## Epigallocatechin

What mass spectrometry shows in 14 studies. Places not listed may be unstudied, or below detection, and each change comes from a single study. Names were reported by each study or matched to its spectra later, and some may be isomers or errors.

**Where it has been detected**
tea leaf (Camellia sinensis)  2 studies
mixed tissues (Ardisia japonica)  1 study
several tissues (Callistemon rigidus)  1 study
oolong tea (Camellia sinensis)  1 study
plant tissue (Clematis chinensis)  1 study
plant tissue (Cycas revoluta)  1 study
plant tissue (Cyperus rotundus)  1 study
plant tissue (Dioscorea bulbifera)  1 study
fruit (Eriobotrya japonica)  1 study
plant tissue (Euonymus alatus)  1 study
plant extract (Euphorbiaceae)  1 study
plant tissue (Ginkgo biloba)  1 study
A549 cells (Homo sapiens)  1 study
A549 cells (Homo sapiens with Rickettsia parkeri)  1 study
plant tissue (Illicium henryi)  1 study
plant tissue (Indigofera bungeana)  1 study
plant tissue (Kadsura longipedunculata)  1 study
plant tissue (Laurus nobilis)  1 study
seed (Lens culinaris)  1 study
plant tissue (Lespedeza thunbergii subsp. formosa)  1 study
old leaf (Malus domestica)  1 study
old leaf (Malus domestica x Pyrus communis)  1 study
young leaf (Malus domestica x Pyrus communis)  1 study
plant tissue (Manihot esculenta)  1 study
several tissues (Melia azedarach)  1 study
plant tissue (Morella rubra)  1 study
blood serum (Mus musculus)  1 study
heart (Mus musculus)  1 study
several tissues (Nephrolepis auriculata)  1 study
plant tissue (Persicaria chinensis)  1 study
plant tissue (Pleuropterus multiflorus)  1 study
several tissues (Punica granatum)  1 study
old leaf (Pyrus communis)  1 study
plant tissue (Quercus aliena)  1 study
leaf (Quercus ilex)  1 study
root (Quercus ilex)  1 study
plant tissue (Rhynchosia volubilis)  1 study
plant tissue (Robinia pseudoacacia)  1 study
plant tissue (Rosa multiflora)  1 study
plant tissue (Salix chienii)  1 study
plant tissue (Schisandra chinensis)  1 study
plant tissue (Stachyurus yunnanensis)  1 study
mixed tissues (Syzygium hancei)  1 study
mixed tissues (Taxus wallichiana)  1 study
plant tissue (Vernicia fordii)  1 study
seed (Vigna angularis)  1 study
prepared food (food metagenome)  1 study

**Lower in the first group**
early imbibition at 30°C (8 h) vs dry seeds, in seeds of Lens culinaris cv. Anicia: 6500-fold (n=3)

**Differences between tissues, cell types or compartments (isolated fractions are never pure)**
leaf vs acorn, in Quercus ilex: quantified only in Leaf (n=3)
root vs leaf, in Quercus ilex: 4.9-fold lower (n=3)